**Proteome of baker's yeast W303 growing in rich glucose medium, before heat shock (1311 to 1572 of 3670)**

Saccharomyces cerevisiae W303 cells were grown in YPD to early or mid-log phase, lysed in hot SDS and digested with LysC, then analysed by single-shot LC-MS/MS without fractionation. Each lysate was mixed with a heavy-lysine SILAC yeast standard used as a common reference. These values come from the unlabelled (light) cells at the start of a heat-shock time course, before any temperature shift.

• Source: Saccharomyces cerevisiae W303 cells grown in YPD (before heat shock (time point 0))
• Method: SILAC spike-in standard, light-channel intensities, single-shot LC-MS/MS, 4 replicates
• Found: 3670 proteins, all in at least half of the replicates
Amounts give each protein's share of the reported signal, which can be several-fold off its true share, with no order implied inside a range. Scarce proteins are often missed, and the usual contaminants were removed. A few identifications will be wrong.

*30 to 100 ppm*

| gene name | protein id | protein name |
| --- | --- | --- |
| AAC1 | P04710 | ADP,ATP carrier protein 1 |
| ABD1 | P32783 | mRNA cap guanine-N(7) methyltransferase |
| ADH5 | P38113 | Alcohol dehydrogenase 5 |
| AIM46 | P38885 | Altered inheritance of mitochondria protein 46, mitochondrial |
| AIP1 | P46680 | Actin-interacting protein 1 |
| ALT1 | P52893 | Alanine aminotransferase, mitochondrial |
| ARC35 | P53731 | Actin-related protein 2/3 complex subunit 2 |
| ARG8 | P18544 | Acetylornithine aminotransferase, mitochondrial |
| ARL1 | P38116 | ADP-ribosylation factor-like protein 1 |
| ARP9 | Q05123 | Actin-like protein ARP9 |
| ATG27 | P46989 | Autophagy-related protein 27 |
| AXL2 | P38928 | Axial budding pattern protein 2 |
| BDF1 | P35817 | Bromodomain-containing factor 1 |
| BEM1 | P29366 | Bud emergence protein 1 |
| BUD22 | Q04347 | Bud site selection protein 22 |
| CAK1 | P43568 | Serine/threonine-protein kinase CAK1 |
| CDC11 | P32458 | Cell division control protein 11 |
| CDC55 | Q00362 | Protein phosphatase PP2A regulatory subunit B |
| CDS1 | P38221 | Phosphatidate cytidylyltransferase |
| CLP1 | Q08685 | mRNA cleavage and polyadenylation factor CLP1 |
| CMK1 | P27466 | Calcium/calmodulin-dependent protein kinase I |
| CMK2 | P22517 | Calcium/calmodulin-dependent protein kinase II |
| CMP2 | P14747 | Serine/threonine-protein phosphatase 2B catalytic subunit A2 |
| CMS1 | Q07897 | Protein CMS1 |
| COX2 | P00410 | Cytochrome c oxidase subunit 2 |
| COY1 | P34237 | Protein CASP |
| CTR1 | P49573 | Copper transport protein CTR1 |
| CYM1 | P32898 | Presequence protease, mitochondrial |
| DBF4 | P32325 | DDK kinase regulatory subunit DBF4 |
| DEG1 | P31115 | tRNA pseudouridine(38/39) synthase |
| DIP5 | P53388 | Dicarboxylic amino acid permease |
| DSL1 | P53847 | Protein transport protein DSL1 |
| DTD1 | Q07648 | D-aminoacyl-tRNA deacylase |
| DUS1 | P53759 | tRNA-dihydrouridine(16/17) synthase [NAD(P)(+)] |
| ECM1 | P39715 | Shuttling pre-60S factor ECM1 |
| ELO2 | P25358 | Fatty acid elongase 2 |
| ELP6 | Q04868 | Elongator complex protein 6 |
| EMC5 | P40540 | ER membrane protein complex subunit 5 |
| EMI2 | Q04409 | Putative glucokinase-2 |
| ENP2 | P48234 | Ribosome biogenesis protein ENP2 |
| EPS1 | P40557 | ER-retained PMA1-suppressing protein 1 |
| ERG12 | P07277 | Mevalonate kinase |
| FAA3 | P39002 | Long-chain-fatty-acid--CoA ligase 3 |
| FBP1 | P09201 | Fructose-1,6-bisphosphatase |
| FLC2 | P39719 | Flavin carrier protein 2 |
| FMP46 | P36141 | Putative redox protein FMP46, mitochondrial |
| FMP52 | P40008 | Protein FMP52, mitochondrial |
| FRE1 | P32791 | Ferric/cupric reductase transmembrane component 1 |
| GAD1 | Q04792 | Glutamate decarboxylase |
| GAL11 | P19659 | Mediator of RNA polymerase II transcription subunit 15 |
| GAS5 | Q08193 | 1,3-beta-glucanosyltransferase GAS5 |
| GCD1 | P09032 | Translation initiation factor eIF2B subunit gamma |
| GCD10 | P41814 | tRNA (adenine(58)-N(1))-methyltransferase non-catalytic subunit TRM6 |
| GCD6 | P32501 | Translation initiation factor eIF2B subunit epsilon |
| GLO2 | Q05584 | Hydroxyacylglutathione hydrolase, cytoplasmic isozyme |
| GLO3 | P38682 | ADP-ribosylation factor GTPase-activating protein GLO3 |
| GOR1 | P53839 | Glyoxylate reductase 1 |
| GRX1 | P25373 | Glutaredoxin-1 |
| GRX5 | Q02784 | Monothiol glutaredoxin-5, mitochondrial |
| GTT1 | P40582 | Glutathione S-transferase 1 |
| HBS1 | P32769 | Elongation factor 1 alpha-like protein |
| HCA4 | P20448 | ATP-dependent RNA helicase HCA4 |
| HEM13 | P11353 | Oxygen-dependent coproporphyrinogen-III oxidase |
| HFD1 | Q04458 | Fatty aldehyde dehydrogenase HFD1 |
| HPT1 | Q04178 | Hypoxanthine-guanine phosphoribosyltransferase |
| HRI1 | Q05905 | Protein HRI1 |
| HXT7/HXT6 | P39004 | High-affinity hexose transporter HXT7 |
| IMP4 | P53941 | U3 small nucleolar ribonucleoprotein protein IMP4 |
| ISW2 | Q08773 | ISWI chromatin-remodeling complex ATPase ISW2 |
| KAP104 | P38217 | Importin subunit beta-2 |
| KTR6 | P54070 | Mannosyltransferase KTR6 |
| LAA1 | P39526 | AP-1 accessory protein LAA1 |
| LAP2 | Q10740 | Leucine aminopeptidase 2 |
| LEO1 | P38439 | RNA polymerase-associated protein LEO1 |
| LSM12 | P38828 | Protein LSM12 |
| LSO2 | Q3E772 | Protein LSO2 |
| LTV1 | P34078 | Protein LTV1 |
| MAE1 | P36013 | NAD-dependent malic enzyme, mitochondrial |
| MCM10 | P32354 | Minichromosome maintenance protein 10 |
| MCM7 | P38132 | DNA replication licensing factor MCM7 |
| MDR1 | P53258 | GTPase-activating protein GYP2 |
| MET22 | P32179 | 3'(2'),5'-bisphosphate nucleotidase |
| MET7 | Q08645 | Folylpolyglutamate synthase |
| MIC27 | P50945 | MICOS complex subunit MIC27 |
| MSF1 | P08425 | Phenylalanine--tRNA ligase, mitochondrial |
| MSH2 | P25847 | DNA mismatch repair protein MSH2 |
| MTR10 | Q99189 | mRNA transport regulator MTR10 |
| NAM2 | P11325 | Leucine--tRNA ligase, mitochondrial |
| NBA1 | Q08229 | Protein NBA1 |
| NGL2 | Q03264 | RNA exonuclease NGL2 |
| NIF3 | P53081 | NGG1-interacting factor 3 |
| NMT1 | P14743 | Glycylpeptide N-tetradecanoyltransferase |
| NOB1 | Q08444 | 20S-pre-rRNA D-site endonuclease NOB1 |
| NOP10 | Q6Q547 | H/ACA ribonucleoprotein complex subunit NOP10 |
| NUP1 | P20676 | Nucleoporin NUP1 |
| NUP170 | P38181 | Nucleoporin NUP170 |
| NUP53 | Q03790 | Nucleoporin NUP53 |
| OSH2 | Q12451 | Oxysterol-binding protein homolog 2 |
| PAF1 | P38351 | RNA polymerase II-associated protein 1 |
| PAM16 | P42949 | Mitochondrial import inner membrane translocase subunit TIM16 |
| PBA1 | Q05778 | Proteasome chaperone 1 |
| PDH1 | Q12428 | Probable 2-methylcitrate dehydratase |
| PFD1 | P46988 | Prefoldin subunit 1 |
| PHO23 | P50947 | Transcriptional regulatory protein PHO23 |
| PNP1 | Q05788 | Purine nucleoside phosphorylase |
| POL1 | P13382 | DNA polymerase alpha catalytic subunit A |
| PPZ1 | P26570 | Serine/threonine-protein phosphatase PP-Z1 |
| PRE6 | P40303 | Proteasome subunit alpha type-4 |
| PRS3 | P38689 | Ribose-phosphate pyrophosphokinase 3 |
| PRS5 | Q12265 | Ribose-phosphate pyrophosphokinase 5 |
| PSD1 | P39006 | Phosphatidylserine decarboxylase proenzyme 1, mitochondrial |
| QCR8 | P08525 | Cytochrome b-c1 complex subunit 8, mitochondrial |
| RAD23 | P32628 | UV excision repair protein RAD23 |
| RAD3 | P06839 | General transcription and DNA repair factor IIH helicase subunit XPD/RAD3 |
| RCL1 | Q08096 | rRNA processing protein RCL1 |
| REP1 | P03871 | Partitioning protein REP1 |
| RET1 | P22276 | DNA-directed RNA polymerase III subunit RPC2 |
| RET2 | P43621 | Coatomer subunit delta |
| RGR1 | P19263 | Mediator of RNA polymerase II transcription subunit 14 |
| RHB1 | P25378 | GTP-binding protein RHB1 |
| RIM2 | P38127 | Mitochondrial pyrimidine nucleotide transporter RIM2 |
| RKM4 | Q12504 | Ribosomal lysine N-methyltransferase 4 |
| RNA14 | P25298 | mRNA 3'-end-processing protein RNA14 |
| RNQ1 | P25367 | [PIN+] prion protein RNQ1 |
| RPA12 | P32529 | DNA-directed RNA polymerase I subunit RPA12 |
| RPB5 | P20434 | DNA-directed RNA polymerases I, II, and III subunit RPABC1 |
| RPC37 | P36121 | DNA-directed RNA polymerase III subunit RPC5 |
| RPC53 | P25441 | DNA-directed RNA polymerase III subunit RPC4 |
| RPN13 | O13563 | 26S proteasome regulatory subunit RPN13 |
| RRF1 | P38771 | Ribosome-recycling factor, mitochondrial |
| RRP1 | P35178 | Ribosomal RNA-processing protein 1 |
| RRP14 | P36080 | Ribosomal RNA-processing protein 14 |
| RRP3 | P38712 | ATP-dependent rRNA helicase RRP3 |
| RRP6 | Q12149 | Exosome complex exonuclease RRP6 |
| RRP9 | Q06506 | Ribosomal RNA-processing protein 9 |
| RSC2 | Q06488 | Chromatin structure-remodeling complex subunit RSC2 |
| RSC4 | Q02206 | Chromatin structure-remodeling complex subunit RSC4 |
| RSM27 | P53305 | Small ribosomal subunit protein mS33 |
| RSP5 | P39940 | E3 ubiquitin-protein ligase RSP5 |
| RTF1 | P53064 | RNA polymerase-associated protein RTF1 |
| RTG2 | P32608 | Retrograde regulation protein 2 |
| RTR1 | P40084 | RNA polymerase II subunit B1 CTD phosphatase RTR1 |
| RTS1 | P38903 | Serine/threonine-protein phosphatase 2A 56 kDa regulatory subunit delta isoform |
| RTT10 | Q08924 | tRNA (34-2'-O)-methyltransferase regulator RTT10 |
| RTT106 | P40161 | Histone chaperone RTT106 |
| SAC3 | P46674 | Nuclear mRNA export protein SAC3 |
| SEC16 | P48415 | COPII coat assembly protein SEC16 |
| SEC39 | Q12745 | Protein transport protein SEC39 |
| SMC3 | P47037 | Structural maintenance of chromosomes protein 3 |
| SMC4 | Q12267 | Structural maintenance of chromosomes protein 4 |
| SMC5 | Q08204 | Structural maintenance of chromosomes protein 5 |
| SMD3 | P43321 | Small nuclear ribonucleoprotein Sm D3 |
| SNL1 | P40548 | HSP70 co-chaperone SNL1 |
| SOL4 | P53315 | 6-phosphogluconolactonase 4 |
| SPT7 | P35177 | SAGA complex subunit SPT7 |
| SRP102 | P36057 | Signal recognition particle receptor subunit beta |
| SSH1 | P38353 | Sec sixty-one protein homolog |
| STH1 | P32597 | Nuclear protein STH1/NPS1 |
| SWD2 | P36104 | COMPASS component SWD2 |
| SWP1 | Q02795 | Dolichyl-diphosphooligosaccharide--protein glycosyltransferase subunit SWP1 |
| TAF11 | Q04226 | Transcription initiation factor TFIID subunit 11 |
| TAF5 | P38129 | SAGA complex/transcription factor TFIID complex subunit TAF5 |
| TAN1 | P53072 | tRNA acetyltransferase TAN1 |
| TAT1 | P38085 | Valine/tyrosine/tryptophan amino-acid permease 1 |
| TDA1 | Q03533 | Serine/threonine-protein kinase TDA1 |
| TDA3 | P38758 | Putative oxidoreductase TDA3 |
| TIM54 | P47045 | Mitochondrial import inner membrane translocase subunit TIM54 |
| TMA46 | Q12000 | Translation machinery-associated protein 46 |
| TOM1 | Q03280 | E3 ubiquitin-protein ligase TOM1 |
| TOM71 | P38825 | Protein TOM71 |
| TOP2 | P06786 | DNA topoisomerase 2 |
| TRM3 | Q07527 | tRNA (guanosine(18)-2'-O)-methyltransferase |
| TRM732 | Q03496 | tRNA (32-2'-O)-methyltransferase regulator TRM732 |
| TWF1 | P53250 | Twinfilin-1 |
| UBA2 | P52488 | Ubiquitin-activating enzyme E1-like |
| UBC9 | P50623 | SUMO-conjugating enzyme UBC9 |
| UBP14 | P38237 | Ubiquitin carboxyl-terminal hydrolase 14 |
| UBX7 | P38349 | UBX domain-containing protein 7 |
| URA8 | P38627 | CTP synthase 2 |
| URB1 | P34241 | Nucleolar pre-ribosomal-associated protein 1 |
| UTP7 | P40055 | U3 small nucleolar RNA-associated protein 7 |
| VAR1 | P02381 | Small ribosomal subunit protein uS3m |
| VOA1 | P53262 | V0 assembly protein 1 |
| VPS45 | P38932 | Vacuolar protein sorting-associated protein 45 |
| VPS9 | P54787 | Vacuolar protein sorting-associated protein 9 |
| WBP1 | P33767 | Dolichyl-diphosphooligosaccharide--protein glycosyltransferase subunit WBP1 |
| YBL055C | P34220 | Deoxyribonuclease Tat-D |
| YBR053C | P38235 | Uncharacterized protein YBR053C |
| YCK2 | P23292 | Casein kinase I homolog 2 |
| YGR237C | P50089 | Uncharacterized protein YGR237C |
| YGR250C | P53316 | Uncharacterized RNA-binding protein YGR250C |
| YGR266W | P53326 | Uncharacterized protein YGR266W |
| YHR045W | P38775 | Putative uncharacterized protein YHR045W |
| YIP3 | P53633 | Prenylated Rab acceptor 1 |
| YIR035C | P40579 | Uncharacterized oxidoreductase YIR035C |
| YLR326W | Q06170 | Uncharacterized membrane protein YLR326W |
| YLR345W | Q06137 | Putative 6-phosphofructo-2-kinase/fructose-2,6-bisphosphatase YLR345W |
| YMR090W | Q04304 | UPF0659 protein YMR090W |
| YOR289W | Q12012 | Uncharacterized protein YOR289W |
| YPD1 | Q07688 | Phosphorelay intermediate protein YPD1 |
| YPK3 | P38070 | Serine/threonine-protein kinase YPK3 |
| YRB30 | P53107 | Ran-specific GTPase-activating protein 30 |
| ZTA1 | P38230 | Probable quinone oxidoreductase |

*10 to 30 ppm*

| symbol | accession | protein name |
| --- | --- | --- |
| ACL4 | Q03771 | Assembly chaperone of RPL4 |
| ALB1 | P47019 | Ribosome biogenesis protein ALB1 |
| APL6 | P46682 | AP-3 complex subunit beta |
| ASG1 | P40467 | Activator of stress genes 1 |
| AST1 | P35183 | Protein AST1 |
| ATP11 | P32453 | Protein ATP11, mitochondrial |
| ATP12 | P22135 | Protein ATP12, mitochondrial |
| BLM10 | P43583 | Proteasome activator BLM10 |
| BUD27 | P43573 | Bud site selection protein 27 |
| CAB2 | P40506 | Phosphopantothenate--cysteine ligase CAB2 |
| CDC24 | P11433 | Cell division control protein 24 |
| CRG1 | P38892 | Probable S-adenosylmethionine-dependent methyltransferase CRG1 |
| DBP6 | P53734 | ATP-dependent RNA helicase DBP6 |
| ECM16 | Q04217 | Probable ATP-dependent RNA helicase DHR1 |
| ECM32 | P32644 | Putative ATP-dependent RNA helicase ECM32 |
| EFM5 | P53200 | Protein-lysine N-methyltransferase EFM5 |
| ENT1 | Q12518 | Epsin-1 |
| FAT1 | P38225 | Very long-chain fatty acid transport protein |
| FYV7 | Q12247 | rRNA-processing protein FYV7 |
| GDH3 | P39708 | NADP-specific glutamate dehydrogenase 2 |
| GIR2 | Q03768 | Protein GIR2 |
| GSH1 | P32477 | Glutamate--cysteine ligase |
| HXT2 | P23585 | High-affinity glucose transporter HXT2 |
| IFM1 | P25038 | Translation initiation factor IF-2, mitochondrial |
| KCS1 | Q12494 | Inositol hexakisphosphate kinase 1 |
| LEC1 | Q06839 | PX domain-containing protein LEC1 |
| NCB2 | Q92317 | Negative cofactor 2 complex subunit beta |
| NCS6 | P53088 | Cytoplasmic tRNA 2-thiolation protein 1 |
| NMD5 | P46970 | Nonsense-mediated mRNA decay protein 5 |
| NOP14 | Q99207 | Nucleolar complex protein 14 |
| OST1 | P41543 | Dolichyl-diphosphooligosaccharide--protein glycosyltransferase subunit 1 |
| PHO86 | P46956 | Inorganic phosphate transporter PHO86 |
| PPX1 | P38698 | Polyphosphatase |
| PRP11 | Q07350 | Pre-mRNA-splicing factor PRP11 |
| PTR2 | P32901 | Peptide transporter PTR2 |
| PUP1 | P25043 | Proteasome subunit beta type-2 |
| RAP1 | P11938 | DNA-binding protein RAP1 |
| RAS1 | P01119 | Ras-like protein 1 |
| RCF2 | P53721 | Respiratory supercomplex factor 2, mitochondrial |
| RDH54 | P38086 | DNA repair and recombination protein RDH54 |
| RPC82 | P32349 | DNA-directed RNA polymerase III subunit RPC3 |
| RPN10 | P38886 | 26S proteasome regulatory subunit RPN10 |
| RPO31 | P04051 | DNA-directed RNA polymerase III subunit RPC1 |
| SGM1 | P47166 | Protein SGM1 |
| SHP1 | P34223 | UBX domain-containing protein 1 |
| SPE2 | P21182 | S-adenosylmethionine decarboxylase proenzyme |
| SPT2 | P06843 | Protein SPT2 |
| SSF1 | P38789 | Ribosome biogenesis protein SSF1 |
| SVL3 | Q03088 | Styryl dye vacuolar localization protein 3 |
| TIM23 | P32897 | Mitochondrial import inner membrane translocase subunit TIM23 |
| TMA64 | Q04600 | Translation machinery-associated protein 64 |
| TSR1 | Q07381 | Ribosome biogenesis protein TSR1 |
| UBC1 | P21734 | Ubiquitin-conjugating enzyme E2 1 |
| URA4 | P20051 | Dihydroorotase |
| VMA7 | P39111 | V-type proton ATPase subunit F |
| YBL087C | YBL087C | L17A |
| YKL100C | P34248 | Probable intramembrane protease YKL100C |
| YNL115C | P53925 | Uncharacterized vacuolar membrane protein YNL115C |
| YTA6 | P40328 | Probable 26S proteasome subunit YTA6 |